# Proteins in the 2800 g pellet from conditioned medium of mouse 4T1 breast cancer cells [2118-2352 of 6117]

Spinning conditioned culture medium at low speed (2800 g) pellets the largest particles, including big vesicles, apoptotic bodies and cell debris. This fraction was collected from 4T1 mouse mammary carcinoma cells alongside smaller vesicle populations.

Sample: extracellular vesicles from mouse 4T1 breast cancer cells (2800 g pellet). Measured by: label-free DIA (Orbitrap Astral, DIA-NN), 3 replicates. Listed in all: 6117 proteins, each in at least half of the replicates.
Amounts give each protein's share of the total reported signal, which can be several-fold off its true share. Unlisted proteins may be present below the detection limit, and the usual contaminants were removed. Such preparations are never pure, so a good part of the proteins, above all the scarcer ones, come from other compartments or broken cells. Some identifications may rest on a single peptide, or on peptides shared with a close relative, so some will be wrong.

Mtrex Exosome RNA helicase MTR4  45 ppm
Ddr2 Discoidin domain-containing receptor 2  45 ppm
Thoc1 THO complex subunit 1  45 ppm
Snd1 Staphylococcal nuclease domain-containing protein 1  45 ppm
Slc39a4 Zinc transporter ZIP4  45 ppm
Ndufaf4 NADH dehydrogenase [ubiquinone] 1 alpha subcomplex assembly factor 4  45 ppm
Rnf128 E3 ubiquitin-protein ligase RNF128  45 ppm
Arhgef7 Rho guanine nucleotide exchange factor 7  45 ppm
Fas Tumor necrosis factor receptor superfamily member 6  45 ppm
Rps6ka3 Ribosomal protein S6 kinase alpha-3  45 ppm
Spryd7 SPRY domain-containing protein 7  45 ppm
Il10rb Interleukin-10 receptor subunit beta  45 ppm
Usp7 Ubiquitin carboxyl-terminal hydrolase 7  45 ppm
Washc5 WASH complex subunit 5  45 ppm
Eloc Elongin-C  45 ppm
Casp6 Caspase-6  45 ppm
Manba Beta-mannosidase  45 ppm
Eif3i Eukaryotic translation initiation factor 3 subunit I  44 ppm
S100a16 Protein S100-A16  44 ppm
Mrpl10 Large ribosomal subunit protein uL10m  44 ppm
Ccdc91 Coiled-coil domain-containing protein 91  44 ppm
Parva Alpha-parvin  44 ppm
Srp19 Signal recognition particle 19 kDa protein  44 ppm
Tbc1d17 TBC1 domain family member 17  44 ppm
Nif3l1 NIF3-like protein 1  44 ppm
Shmt1 Serine hydroxymethyltransferase, cytosolic  44 ppm
Qdpr Dihydropteridine reductase  44 ppm
Rbm39 RNA-binding protein 39  44 ppm
Mcat Malonyl-CoA-acyl carrier protein transacylase, mitochondrial  44 ppm
Ifitm2 Interferon-induced transmembrane protein 2  44 ppm
Ampd2 AMP deaminase 2  44 ppm
Cad Multifunctional protein CAD  44 ppm
Oga Protein O-GlcNAcase  44 ppm
Trappc4 Trafficking protein particle complex subunit 4  44 ppm
Arl6ip1 ADP-ribosylation factor-like protein 6-interacting protein 1  44 ppm
Tmem160 Transmembrane protein 160  44 ppm
Rock1 Rho-associated protein kinase 1  43 ppm
Ano1 Anoctamin-1  43 ppm
Rdh14 Retinol dehydrogenase 14  43 ppm
Ppl Periplakin  43 ppm
Golph3 Golgi phosphoprotein 3  43 ppm
Eif2ak3 Eukaryotic translation initiation factor 2-alpha kinase 3  43 ppm
Tor1b Torsin-1B  43 ppm
Exoc3 Exocyst complex component 3  43 ppm
Spag9 C-Jun-amino-terminal kinase-interacting protein 4  43 ppm
Fkbp9 Peptidyl-prolyl cis-trans isomerase FKBP9  43 ppm
Eif1 Eukaryotic translation initiation factor 1  43 ppm
Glrx5 Glutaredoxin-related protein 5, mitochondrial  43 ppm
Anp32a Acidic leucine-rich nuclear phosphoprotein 32 family member A  43 ppm
Elovl5 Very long chain fatty acid elongase 5  43 ppm
Tap2 Antigen peptide transporter 2  43 ppm
Cotl1 Coactosin-like protein  43 ppm
Idi1 Isopentenyl-diphosphate Delta-isomerase 1  43 ppm
Ldhb L-lactate dehydrogenase B chain  43 ppm
Snrnp40 U5 small nuclear ribonucleoprotein 40 kDa protein  43 ppm
Uba6 Ubiquitin-like modifier-activating enzyme 6  43 ppm
Clcn3 H(+)/Cl(-) exchange transporter 3  43 ppm
Nfs1 Cysteine desulfurase  43 ppm
Epb41l1 Band 4.1-like protein 1  43 ppm
Anp32b Acidic leucine-rich nuclear phosphoprotein 32 family member B  43 ppm
Kpna4 Importin subunit alpha-3  43 ppm
Ufsp2 Ufm1-specific protease 2  43 ppm
Rdh13 Retinol dehydrogenase 13  43 ppm
Snap23 Synaptosomal-associated protein 23  42 ppm
Iap IgE-binding protein  42 ppm
Armc1 Armadillo repeat-containing protein 1  42 ppm
Myo1d Unconventional myosin-Id  42 ppm
Hkdc1 Hexokinase HKDC1  42 ppm
Stx6 Syntaxin-6  42 ppm
Tmem87b Transmembrane protein 87B  42 ppm
Rdh10 Retinol dehydrogenase 10  42 ppm
Efemp2 EGF-containing fibulin-like extracellular matrix protein 2  42 ppm
Lrrc57 Leucine-rich repeat-containing protein 57  42 ppm
Tiprl TIP41-like protein  42 ppm
Filip1l Filamin A-interacting protein 1-like  42 ppm
Tm4sf1 Transmembrane 4 L6 family member 1  42 ppm
Shtn1 Shootin-1  42 ppm
Scfd1 Sec1 family domain-containing protein 1  42 ppm
Kpna6 Importin subunit alpha-7  42 ppm
Adck5 Uncharacterized aarF domain-containing protein kinase 5  42 ppm
Vti1b Vesicle transport through interaction with t-SNAREs homolog 1B  42 ppm
Pigu GPI-anchor transamidase component PIGU  42 ppm
Csnk1g3 Casein kinase I isoform gamma-3  42 ppm
Hdhd2 Haloacid dehalogenase-like hydrolase domain-containing protein 2  42 ppm
Chm Rab proteins geranylgeranyltransferase component A 1  42 ppm
Mrps28 Small ribosomal subunit protein bS1m  42 ppm
Appl1 DCC-interacting protein 13-alpha  42 ppm
Ado 2-aminoethanethiol dioxygenase  42 ppm
Retreg3 Reticulophagy regulator 3  42 ppm
Smc4 Structural maintenance of chromosomes protein 4  42 ppm
Mmgt1 ER membrane protein complex subunit 5  42 ppm
Rft1 Man(5)GlcNAc(2)-PP-dolichol translocation protein RFT1  42 ppm
Cnpy3 Protein canopy homolog 3  42 ppm
Coasy Bifunctional coenzyme A synthase  41 ppm
Lancl1 Glutathione S-transferase LANCL1  41 ppm
Atp6v1c1 V-type proton ATPase subunit C 1  41 ppm
Sf1 Splicing factor 1  41 ppm
Mcub Calcium uniporter regulatory subunit MCUb, mitochondrial  41 ppm
Hyal2 Hyaluronidase-2  41 ppm
Tardbp TAR DNA-binding protein 43  41 ppm
Vmp1 Vacuole membrane protein 1  41 ppm
Prps2 Ribose-phosphate pyrophosphokinase 2  41 ppm
Osbpl11 Oxysterol-binding protein-related protein 11  41 ppm
Rab12 Ras-related protein Rab-12  41 ppm
Cant1 Soluble calcium-activated nucleotidase 1  41 ppm
Htt Huntingtin  41 ppm
Pelp1 Proline-, glutamic acid- and leucine-rich protein 1  41 ppm
Enpp5 Ectonucleotide pyrophosphatase/phosphodiesterase family member 5  41 ppm
Plat Tissue-type plasminogen activator  41 ppm
Tinagl1 Tubulointerstitial nephritis antigen-like  41 ppm
Pyroxd2 Pyridine nucleotide-disulfide oxidoreductase domain-containing protein 2  41 ppm
Rabl3 Rab-like protein 3  41 ppm
Ndufa1 NADH dehydrogenase [ubiquinone] 1 alpha subcomplex subunit 1  41 ppm
C1galt1c1 C1GALT1-specific chaperone 1  41 ppm
Stx5 Syntaxin-5  41 ppm
Atp8a1 Phospholipid-transporting ATPase IA  41 ppm
Soat1 Sterol O-acyltransferase 1  41 ppm
Npr3 Atrial natriuretic peptide receptor 3  41 ppm
Clptm1l Lipid scramblase CLPTM1L  41 ppm
Usp5 Ubiquitin carboxyl-terminal hydrolase 5  41 ppm
Tmem237 Transmembrane protein 237  41 ppm
Hsph1 Heat shock protein 105 kDa  41 ppm
Ctsh Pro-cathepsin H  41 ppm
Chka Choline kinase alpha  41 ppm
Cryzl1 Quinone oxidoreductase-like protein 1  41 ppm
Pcyt1b Choline-phosphate cytidylyltransferase B  41 ppm
Rtcb RNA-splicing ligase RtcB homolog  41 ppm
Src Proto-oncogene tyrosine-protein kinase Src  41 ppm
Bace1 Beta-secretase 1  41 ppm
Hmgb3 High mobility group protein B3  40 ppm
Mrps6 Small ribosomal subunit protein bS6m  40 ppm
Efnb1 Ephrin-B1  40 ppm
Sf3a1 Splicing factor 3A subunit 1  40 ppm
Mecr Enoyl-[acyl-carrier-protein] reductase, mitochondrial  40 ppm
Rce1 CAAX prenyl protease 2  40 ppm
Hnrnpa3 Heterogeneous nuclear ribonucleoprotein A3  40 ppm
Aimp2 Aminoacyl tRNA synthase complex-interacting multifunctional protein 2  40 ppm
Gid8 Glucose-induced degradation protein 8 homolog  40 ppm
Fbxl20 F-box/LRR-repeat protein 20  40 ppm
Plscr2 Phospholipid scramblase 2  40 ppm
Parp4 Protein mono-ADP-ribosyltransferase PARP4  40 ppm
Macf1 Microtubule-actin cross-linking factor 1, isoforms 1/2/3/4  40 ppm
Mink1 Misshapen-like kinase 1  40 ppm
Ndst1 Bifunctional heparan sulfate N-deacetylase/N-sulfotransferase 1  40 ppm
Cd109 CD109 antigen  40 ppm
Ier3ip1 Immediate early response 3-interacting protein 1  40 ppm
Gpd1l Glycerol-3-phosphate dehydrogenase 1-like protein  40 ppm
Gng2 Guanine nucleotide-binding protein G(I)/G(S)/G(O) subunit gamma-2  40 ppm
Acadvl Very long-chain specific acyl-CoA dehydrogenase, mitochondrial  40 ppm
Blvra Biliverdin reductase A  40 ppm
Armc10 Armadillo repeat-containing protein 10  40 ppm
Ptges2 Prostaglandin E synthase 2  40 ppm
Mrps35 Small ribosomal subunit protein mS35  40 ppm
Ptpn23 Tyrosine-protein phosphatase non-receptor type 23  40 ppm
Dnajc3 DnaJ homolog subfamily C member 3  39 ppm
Mat2b Methionine adenosyltransferase 2 subunit beta  39 ppm
Adrm1 Proteasomal ubiquitin receptor ADRM1  39 ppm
Tmem120a Transmembrane protein 120A  39 ppm
Tmem147 BOS complex subunit TMEM147  39 ppm
Ipo9 Importin-9  39 ppm
Cbx3 Chromobox protein homolog 3  39 ppm
Nt5c 5'(3')-deoxyribonucleotidase, cytosolic type  39 ppm
Inpp1 Inositol polyphosphate 1-phosphatase  39 ppm
Ak4 Adenylate kinase 4, mitochondrial  39 ppm
Sugt1 Protein SGT1 homolog  39 ppm
Carnmt1 Carnosine N-methyltransferase  39 ppm
Ctbp1 C-terminal-binding protein 1  39 ppm
Ppme1 Protein phosphatase methylesterase 1  39 ppm
Rnf13 E3 ubiquitin-protein ligase RNF13  39 ppm
Cd14 Monocyte differentiation antigen CD14  39 ppm
Ahcyl1 S-adenosylhomocysteine hydrolase-like protein 1  39 ppm
Nt5dc3 5'-nucleotidase domain-containing protein 3  39 ppm
Abhd10 Palmitoyl-protein thioesterase ABHD10, mitochondrial  39 ppm
Nbea Neurobeachin  39 ppm
Slc9a8 Sodium/hydrogen exchanger 8  39 ppm
Psme4 Proteasome activator complex subunit 4  39 ppm
Dbnl Drebrin-like protein  38 ppm
Cgn Cingulin  38 ppm
B3gat3 Galactosylgalactosylxylosylprotein 3-beta-glucuronosyltransferase 3  38 ppm
Nit1 Deaminated glutathione amidase  38 ppm
Vps29 Vacuolar protein sorting-associated protein 29  38 ppm
Smc3 Structural maintenance of chromosomes protein 3  38 ppm
Ndufaf1 Complex I intermediate-associated protein 30, mitochondrial  38 ppm
Plaa Phospholipase A-2-activating protein  38 ppm
Padi1 Protein-arginine deiminase type-1  38 ppm
Abcf1 ATP-binding cassette sub-family F member 1  38 ppm
Cask Peripheral plasma membrane protein CASK  38 ppm
Rab4b Ras-related protein Rab-4B  38 ppm
Gaa Lysosomal alpha-glucosidase  38 ppm
Nudt13 NAD(P)H pyrophosphatase NUDT13, mitochondrial  38 ppm
Selenof Selenoprotein F  38 ppm
Slc30a7 Zinc transporter 7  38 ppm
Acta1 Actin, alpha skeletal muscle  38 ppm
Dgat1 Diacylglycerol O-acyltransferase 1  38 ppm
Card9 Caspase recruitment domain-containing protein 9  38 ppm
Dynll1 Dynein light chain 1, cytoplasmic  38 ppm
Commd3 COMM domain-containing protein 3  38 ppm
Anapc5 Anaphase-promoting complex subunit 5  38 ppm
Tvp23b Golgi apparatus membrane protein TVP23 homolog B  38 ppm
Hnrnpm Heterogeneous nuclear ribonucleoprotein M  38 ppm
Wdr48 WD repeat-containing protein 48  38 ppm
Man2a2 Alpha-mannosidase 2x  38 ppm
Specc1 Cytospin-B  38 ppm
Arf5 ADP-ribosylation factor 5  38 ppm
Nup54 Nuclear pore complex protein Nup54  38 ppm
Hspa14 Heat shock 70 kDa protein 14  38 ppm
Lyn Tyrosine-protein kinase Lyn  38 ppm
Abraxas2 BRISC complex subunit Abraxas 2  38 ppm
Washc4 WASH complex subunit 4  38 ppm
Nup155 Nuclear pore complex protein Nup155  38 ppm
Dock5 Dedicator of cytokinesis protein 5  38 ppm
Ank3 Ankyrin-3  38 ppm
Kctd5 BTB/POZ domain-containing protein KCTD5  38 ppm
Ndufab1 Acyl carrier protein, mitochondrial  38 ppm
Paip1 Polyadenylate-binding protein-interacting protein 1  37 ppm
Prkca Protein kinase C alpha type  37 ppm
Eri1 3'-5' exoribonuclease 1  37 ppm
Pdlim7 PDZ and LIM domain protein 7  37 ppm
Ndufs6 NADH dehydrogenase [ubiquinone] iron-sulfur protein 6, mitochondrial  37 ppm
Lhfpl6 LHFPL tetraspan subfamily member 6 protein  37 ppm
Mybbp1a Myb-binding protein 1A  37 ppm
Armc8 Armadillo repeat-containing protein 8  37 ppm
Fggy FGGY carbohydrate kinase domain-containing protein  37 ppm
Csrp1 Cysteine and glycine-rich protein 1  37 ppm
Septin6 Septin-6  37 ppm
Eml3 Echinoderm microtubule-associated protein-like 3  37 ppm
Elac2 Zinc phosphodiesterase ELAC protein 2  37 ppm
Pkp2 Plakophilin-2  37 ppm
Swap70 Switch-associated protein 70  37 ppm
Mmp3 Stromelysin-1  37 ppm
Ifrd1 Interferon-related developmental regulator 1  37 ppm
Prpf3 U4/U6 small nuclear ribonucleoprotein Prp3  37 ppm
Polr2b DNA-directed RNA polymerase II subunit RPB2  37 ppm
Spg7 Mitochondrial inner membrane m-AAA protease component paraplegin  37 ppm
Grb2 Growth factor receptor-bound protein 2  37 ppm